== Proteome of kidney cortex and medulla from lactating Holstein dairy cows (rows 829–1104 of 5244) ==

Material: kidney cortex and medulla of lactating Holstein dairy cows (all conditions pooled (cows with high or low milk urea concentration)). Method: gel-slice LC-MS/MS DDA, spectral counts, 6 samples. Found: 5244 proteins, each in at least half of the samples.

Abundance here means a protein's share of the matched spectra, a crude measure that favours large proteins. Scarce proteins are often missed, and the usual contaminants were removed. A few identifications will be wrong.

SEC22B Vesicle-trafficking protein SEC22b; 0.028%
CPPED1 Serine/threonine-protein phosphatase CPPED1; 0.028%
PSMD6 26S proteasome non-ATPase regulatory subunit 6; 0.028%
MYL9 Myosin regulatory light polypeptide 9; 0.028%
MAPRE1 Microtubule-associated protein RP/EB family member 1; 0.028%
IDO2 Indoleamine 2,3-dioxygenase 2; 0.028%
AP-B Aminopeptidase B; 0.028%
CDC42 Cell division control protein 42 homolog; 0.028%
ACAT2 Acetyl-CoA acetyltransferase 2; 0.028%
RPS4 Small ribosomal subunit protein eS4; 0.028%
TECR Very-long-chain enoyl-CoA reductase; 0.028%
UCHL1 Ubiquitin carboxyl-terminal hydrolase isozyme L1; 0.027%
CCAR2 Cell cycle and apoptosis regulator 2; 0.027%
PSMC4 26S proteasome regulatory subunit 6B; 0.027%
SLC22A2 Solute carrier family 22 member 2; 0.027%
ACOT2 ACOT2 protein; 0.027%
AKR1B1 Aldo-keto reductase family 1 member B1; 0.027%
ERP29 Endoplasmic reticulum resident protein 29; 0.027%
COL18A1 Collagen type XVIII alpha 1 chain; 0.027%
TXN Thioredoxin; 0.027%
EPB41L1 Erythrocyte membrane protein band 4.1 like 1; 0.027%
ATP6V1E1 V-type proton ATPase subunit E 1; 0.027%
HACL1 2-hydroxyacyl-CoA lyase 1; 0.027%
PAICS Phosphoribosylaminoimidazole carboxylase; 0.027%
ACMSD 2-amino-3-carboxymuconate-6-semialdehyde decarboxylase; 0.027%
PSMB3 Proteasome subunit beta type-3; 0.027%
RPS19 Small ribosomal subunit protein eS19; 0.027%
UOX Uricase; 0.027%
EMC1 ER membrane protein complex subunit 1; 0.027%
TMEM43 Transmembrane protein 43; 0.027%
ALDH16A1 Aldehyde dehydrogenase family 16 member A1; 0.027%
NUMA1 Nuclear mitotic apparatus protein 1; 0.027%
CSRP1 Cysteine and glycine-rich protein 1; 0.027%
PRXL2A Peroxiredoxin-like 2A; 0.027%
ABCB7 Iron-sulfur clusters transporter ABCB7, mitochondrial; 0.027%
VPS26A Vacuolar protein sorting-associated protein 26A; 0.027%
CYCS Cytochrome c; 0.027%
RPS10 Small ribosomal subunit protein eS10; 0.027%
CTSZ Cathepsin Z; 0.027%
LAMP1 Lysosome-associated membrane glycoprotein 1; 0.026%
SEPTIN9 Septin 9; 0.026%
SLC34A3 Solute carrier family 34 member 3; 0.026%
SLC13A3 Solute carrier family 13 (Sodium-dependent dicarboxylate transporter), member 3; 0.026%
MTOR Serine/threonine-protein kinase mTOR; 0.026%
ANXA7 Annexin A7; 0.026%
LDHA L-lactate dehydrogenase A chain; 0.026%
ILF3 Interleukin enhancer binding factor 3; 0.026%
NDUFB7 NADH dehydrogenase [ubiquinone] 1 beta subcomplex subunit 7; 0.026%
LOC100138004 UDP-glucuronosyltransferase; 0.026%
ARFGEF1 Brefeldin A-inhibited guanine nucleotide-exchange protein 1; 0.026%
RAC1 Ras-related C3 botulinum toxin substrate 1; 0.026%
RALB small monomeric GTPase; 0.026%
EFHD2 EF-hand domain-containing protein D2; 0.026%
NDUFA12 NADH dehydrogenase [ubiquinone] 1 alpha subcomplex subunit 12; 0.026%
THOP1 Thimet oligopeptidase; 0.026%
CYFIP2 Cytoplasmic FMR1-interacting protein; 0.026%
ARVCF ARVCF delta catenin family member; 0.026%
UMPS Uridine 5'-monophosphate synthase; 0.026%
SCLY Selenocysteine lyase; 0.026%
LOC516494 Sulfatase N-terminal domain-containing protein; 0.026%
CYP20A1 Cytochrome P450 20A1; 0.026%
PTGR3 Prostaglandin reductase-3; 0.026%
SRP68 Signal recognition particle subunit SRP68; 0.026%
BPNT1 3'(2'),5'-bisphosphate nucleotidase 1; 0.026%
AOC3 Amine oxidase [copper-containing] 3; 0.026%
PSMB1 Proteasome subunit beta type-1; 0.026%
AP2M1 AP-2 complex subunit mu; 0.026%
TJP1 Zona occludens protein 1; 0.026%
BCNT2 Bucentaur-2; 0.026%
FARSB Phenylalanine--tRNA ligase beta subunit; 0.026%
TXNDC17 Thioredoxin domain-containing protein 17; 0.026%
PTPRF Receptor-type tyrosine-protein phosphatase F; 0.025%
MTCH1 Mitochondrial carrier homolog 1; 0.025%
HNRNPL Heteroous nuclear ribonucleoprotein L; 0.025%
NAGA Alpha-N-acetylgalactosaminidase; 0.025%
CMPK1 UMP-CMP kinase; 0.025%
RPS16 Small ribosomal subunit protein uS9; 0.025%
SRP72 Signal recognition particle subunit SRP72; 0.025%
PTGDS Prostaglandin-H2 D-isomerase; 0.025%
RETSAT All-trans-retinol 13,14-reductase; 0.025%
PYROXD2 Pyridine nucleotide-disulfide oxidoreductase domain-containing protein 2; 0.025%
RPS7 Small ribosomal subunit protein eS7; 0.025%
TPP1 Tripeptidyl-peptidase 1; 0.025%
RAB6A RAB6A, member RAS onco family; 0.025%
AGL Glycogen debranching enzyme; 0.025%
EIF3C Eukaryotic translation initiation factor 3 subunit C; 0.025%
PTPN23 Tyrosine-protein phosphatase non-receptor type 23; 0.025%
HDGF Hepatoma-derived growth factor; 0.025%
A0AAF6YGX9 Kynurenine aminotransferase 3; 0.025%
RPS8 Small ribosomal subunit protein eS8; 0.025%
CFB Complement factor B; 0.025%
EIF4B Eukaryotic translation initiation factor 4B; 0.025%
ESYT1 Extended synaptotagmin-1; 0.025%
RAB18 Ras-related protein Rab-18; 0.025%
MLYCD Malonyl-CoA decarboxylase, mitochondrial; 0.025%
CDHR5 Cadherin-related family member 5; 0.025%
PPID Peptidyl-prolyl cis-trans isomerase D; 0.025%
FARSA Phenylalanine--tRNA ligase alpha subunit; 0.025%
ASPH Aspartyl/asparaginyl beta-hydroxylase; 0.025%
BAIAP2 BAR/IMD domain-containing adapter protein 2; 0.025%
NDRG2 Protein NDRG2; 0.025%
CLINT1 Clathrin interactor 1; 0.025%
PEPD Xaa-Pro dipeptidase; 0.025%
LMAN1 Lectin, mannose binding 1; 0.025%
BCL2L13 BCL2 like 13; 0.025%
YWHAH 14-3-3 protein eta; 0.024%
FGGY FGGY carbohydrate kinase domain-containing protein; 0.024%
H2BC5 Histone H2B; 0.024%
SLC13A2 Solute carrier family 13 member 2; 0.024%
PFAS Phosphoribosylformylglycinamidine synthase; 0.024%
ACSF2 Medium-chain acyl-CoA ligase ACSF2, mitochondrial; 0.024%
EIF4H Eukaryotic translation initiation factor 4H; 0.024%
HPGD 15-hydroxyprostaglandin dehydrogenase [NAD(+)]; 0.024%
RPL18 Large ribosomal subunit protein eL18; 0.024%
ECHDC2 Enoyl-CoA hydratase domain-containing protein 2, mitochondrial; 0.024%
CSTB Cystatin-B; 0.024%
CNOT1 CCR4-NOT transcription complex subunit 1; 0.024%
AADAT Kynurenine/alpha-aminoadipate aminotransferase, mitochondrial; 0.024%
ALDH18A1 Delta-1-pyrroline-5-carboxylate synthase; 0.024%
RTRAF RNA transcription, translation and transport factor protein; 0.024%
ALDOC Fructose-bisphosphate aldolase; 0.024%
GSTT2 Glutathione S-transferase theta 2; 0.024%
FAHD1 Oxaloacetate tautomerase FAHD1, mitochondrial; 0.024%
VDAC3 Non-selective voltage-gated ion channel VDAC3; 0.024%
OSBP Oxysterol-binding protein; 0.024%
HSD11B2 11-beta-hydroxysteroid dehydrogenase type 2; 0.024%
ADI1 Acireductone dioxygenase; 0.024%
NUDC Nuclear migration protein nudC; 0.024%
FABP3 Fatty acid-binding protein, heart; 0.024%
PPA2 inorganic diphosphatase; 0.024%
PLBD2 Putative phospholipase B-like 2; 0.024%
PPP1R7 Protein phosphatase 1 regulatory subunit 7; 0.024%
AHSG Alpha-2-HS-glycoprotein; 0.024%
CNN1 Calponin-1; 0.024%
LRPAP1 LDL receptor related protein associated protein 1; 0.024%
COPS2 COP9 signalosome complex subunit 2; 0.024%
SEPTIN2 Septin-2; 0.024%
ENTPD5 Ectonucleoside triphosphate diphosphohydrolase 5; 0.024%
CSDE1 Cold shock domain-containing protein E1; 0.024%
NIF3L1 NIF3-like protein 1; 0.024%
A0A3Q1M032 Ig mu chain C region; 0.024%
MAN2B1 Lysosomal alpha-mannosidase; 0.024%
RSU1 Ras suppressor protein 1; 0.024%
SSB Lupus La protein homolog; 0.024%
RPL12 Large ribosomal subunit protein uL11; 0.024%
DHFR Dihydrofolate reductase; 0.024%
TWF1 Twinfilin-1; 0.024%
ARF4 ADP-ribosylation factor 4; 0.024%
GLUL Glutamine synthetase; 0.023%
NARS Asparagine--tRNA ligase, cytoplasmic; 0.023%
DHRS1 Dehydrogenase/reductase (SDR family) member 1; 0.023%
PYGB Glycogen phosphorylase, brain form; 0.023%
LPP LIM domain containing preferred translocation partner in lipoma; 0.023%
FLOT1 Flotillin-1; 0.023%
ABCB8 Mitochondrial potassium channel ATP-binding subunit; 0.023%
YWHAG 14-3-3 protein gamma; 0.023%
RPL17 Large ribosomal subunit protein uL22; 0.023%
CTSH Pro-cathepsin H; 0.023%
FUBP1 Far upstream element binding protein 1; 0.023%
HNRNPF Heterogeneous nuclear ribonucleoprotein F; 0.023%
RNH1 Ribonuclease inhibitor; 0.023%
PSMD12 26S proteasome non-ATPase regulatory subunit 12; 0.023%
SNX6 Sorting nexin 6; 0.023%
AUH AU RNA binding methylglutaconyl-CoA hydratase; 0.023%
COL14A1 Collagen alpha-1(XIV) chain; 0.023%
NAXD ATP-dependent (S)-NAD(P)H-hydrate dehydratase; 0.023%
MTHFD1L Monofunctional C1-tetrahydrofolate synthase, mitochondrial; 0.023%
P62803 Histone H4; 0.023%
APOL MICOS complex subunit MIC27; 0.023%
KYNU Kynureninase; 0.023%
PLG Plasminogen; 0.023%
RPS13 Small ribosomal subunit protein uS15; 0.023%
SF3B1 Splicing factor 3B subunit 1; 0.023%
ATP2B1 Calcium-transporting ATPase; 0.023%
EIF3B Eukaryotic translation initiation factor 3 subunit B; 0.023%
PXN Paxillin; 0.023%
PAK2 non-specific serine/threonine protein kinase; 0.023%
YWHAQ 14-3-3 protein theta; 0.023%
ITGAV Integrin alpha-V; 0.023%
UBE2L3 Ubiquitin-conjugating enzyme E2 L3; 0.023%
PYCARD Apoptosis-associated speck-like protein containing a CARD; 0.023%
FLJ20699 Tetratricopeptide repeat protein 38; 0.023%
ATAD3 ATPase family AAA domain-containing protein 3; 0.023%
CA4 Carbonic anhydrase 4; 0.023%
CUL3 Cullin-3; 0.023%
PM20D1 N-fatty-acyl-amino acid synthase/hydrolase PM20D1; 0.023%
MON2 Protein MON2 homolog; 0.023%
AP3D1 AP-3 complex subunit delta-1; 0.023%
SERPINA5 Plasma serine protease inhibitor; 0.023%
EIF3L Eukaryotic translation initiation factor 3 subunit L; 0.023%
GBA1 Lysosomal acid glucosylceramidase; 0.023%
RPL7 Large ribosomal subunit protein uL30; 0.023%
CRK Adapter molecule crk; 0.023%
RBP1 Retinol-binding protein 1; 0.023%
DHODH Dihydroorotate dehydrogenase (quinone), mitochondrial; 0.023%
RAB1B Ras-related protein Rab-1B; 0.023%
CAPZA1 F-actin-capping protein subunit alpha-1; 0.023%
OTUB1 Ubiquitin thioesterase; 0.023%
CBS Cystathionine beta-synthase; 0.023%
PSMA3 Proteasome subunit alpha type-3; 0.023%
YBX1 Y-box-binding protein 1; 0.023%
EPS15L1 Epidermal growth factor receptor substrate 15-like 1; 0.023%
DSP Desmoplakin; 0.022%
PSMA4 Proteasome subunit alpha type-4; 0.022%
PREP Prolyl endopeptidase; 0.022%
PSPH Phosphoserine phosphatase; 0.022%
DHRS7B Dehydrogenase/reductase SDR family member 7B; 0.022%
TLN2 Talin 2; 0.022%
COX5A Cytochrome c oxidase subunit 5A, mitochondrial; 0.022%
GALK2 N-acetylgalactosamine kinase; 0.022%
TBCD Tubulin-specific chaperone D; 0.022%
LOC510369 Hypoxanthine phosphoribosyltransferase; 0.022%
OLA1 Obg-like ATPase 1; 0.022%
NDUFA6 NADH dehydrogenase [ubiquinone] 1 alpha subcomplex subunit 6; 0.022%
SLC12A6 Solute carrier family 12 member 6; 0.022%
HEXB Beta-hexosaminidase; 0.022%
Q2KIT0 Protein HP-20 homolog; 0.022%
RUVBL2 RuvB-like 2; 0.022%
OAT Ornithine aminotransferase, mitochondrial; 0.022%
COX6B1 Cytochrome c oxidase subunit 6B1; 0.022%
SPAG9 C-Jun-amino-terminal kinase-interacting protein 4; 0.022%
ETHE1 Persulfide dioxygenase ETHE1, mitochondrial; 0.022%
TMED2 RNP24; 0.022%
TMLHE Trimethyllysine dioxygenase, mitochondrial; 0.022%
DLG1 Disks large homolog 1; 0.022%
SNTB2 Beta-2-syntrophin; 0.022%
ACOT9 Acyl-coenzyme A thioesterase 9, mitochondrial; 0.022%
PFKM ATP-dependent 6-phosphofructokinase, muscle type; 0.022%
PDHX Pyruvate dehydrogenase protein X component; 0.022%
PSMA5 Proteasome subunit alpha type-5; 0.022%
SAMM50 Sorting and assembly machinery component 50 homolog; 0.022%
GSS Glutathione synthetase; 0.022%
ANXA1 Annexin A1; 0.022%
TRIM25 E3 ubiquitin/ISG15 ligase TRIM25; 0.022%
STOML2 Stomatin-like protein 2, mitochondrial; 0.022%
RPL23A Large ribosomal subunit protein uL23; 0.022%
BIN1 Myc box-dependent-interacting protein 1; 0.022%
GNA11 Guanine nucleotide-binding protein subunit alpha-11; 0.022%
NDUFC2 NADH dehydrogenase [ubiquinone] 1 subunit C2; 0.022%
DDO D-aspartate oxidase; 0.022%
ELAVL1 ELAV-like protein; 0.022%
NDUFA8 NADH dehydrogenase [ubiquinone] 1 alpha subcomplex subunit 8; 0.022%
PDPR Pyruvate dehydrogenase phosphatase regulatory subunit, mitochondrial; 0.022%
CDC37 Hsp90 co-chaperone Cdc37; 0.021%
PSMB4 Proteasome subunit beta type-4; 0.021%
ERLIN2 Erlin-2; 0.021%
PMPCA Mitochondrial-processing peptidase subunit alpha; 0.021%
HNRNPAB Heterogeneous nuclear ribonucleoprotein A/B; 0.021%
STXBP2 Syntaxin-binding protein 1; 0.021%
ARPC1A Actin-related protein 2/3 complex subunit 1A; 0.021%
SCFD1 Sec1 family domain-containing protein 1; 0.021%
NCKAP1 Nck-associated protein 1; 0.021%
DCTN2 Dynactin subunit 2; 0.021%
RPL15 Large ribosomal subunit protein eL15; 0.021%
HP1BP3 Heterochromatin protein 1-binding protein 3; 0.021%
PNPT1 Polyribonucleotide nucleotidyltransferase 1, mitochondrial; 0.021%
MAP2K1 Dual specificity mitogen-activated protein kinase kinase 1; 0.021%
EEF1D Elongation factor 1-delta; 0.021%
COX5B Cytochrome c oxidase subunit 5B, mitochondrial; 0.021%
RPS6 Small ribosomal subunit protein eS6; 0.021%
TPT1 Translationally-controlled tumor protein; 0.021%
SCIN Scinderin; 0.021%
COASY Bifunctional coenzyme A synthase; 0.021%
IPO7 Importin 7; 0.021%
RPS24 Small ribosomal subunit protein eS24; 0.021%
FASN Fatty acid synthase; 0.021%
YARS Tyrosine--tRNA ligase; 0.021%
RBP2 RBP2 protein; 0.021%
SEC24C SEC24 homolog C, COPII coat complex component; 0.021%
SIRT2 NAD-dependent protein deacetylase sirtuin-2; 0.021%
RPL10A Large ribosomal subunit protein uL1; 0.021%
DHRS11 Dehydrogenase/reductase SDR family member 11; 0.021%
MECR Enoyl-[acyl-carrier-protein] reductase, mitochondrial; 0.021%
HMOX1 Heme oxygenase 1; 0.021%
SAT2 Thialysine N-epsilon-acetyltransferase; 0.021%
BZW1 Basic leucine zipper and W2 domains 1; 0.021%